**Peptidylprolyl isomerase (GLYMA_15G056800), Glycine max**

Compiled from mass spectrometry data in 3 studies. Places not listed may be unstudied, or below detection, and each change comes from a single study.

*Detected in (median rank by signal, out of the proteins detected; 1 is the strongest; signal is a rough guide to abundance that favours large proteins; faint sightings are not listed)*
• root; no. 1100 of 5500 (1 study)
• radicle; no. 1400 of 3100 (1 study)
• tofu; no. 930 of 1300 (1 study)